## Oryza sativa PEX11-1 (Peroxisomal membrane protein 11-1)

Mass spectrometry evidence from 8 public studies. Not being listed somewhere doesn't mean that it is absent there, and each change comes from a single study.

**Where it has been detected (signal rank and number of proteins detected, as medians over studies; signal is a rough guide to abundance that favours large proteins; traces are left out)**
- leaf: no. 620 of 4500 (6 studies, 180 to 3600)
- seedling: no. 1400 of 4200 (1 study)
- seed: no. 3400 of 6000 (1 study)

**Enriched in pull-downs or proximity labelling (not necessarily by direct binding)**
- pull-down from GPX1-overexpressing line vs wild type, in pull-downs from native extracts of 2-week-old rice seedlings: 4.6-fold (n=3)

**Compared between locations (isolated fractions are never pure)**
- seed vs leaf, in Oryza sativa: 2.1-fold higher (n=3)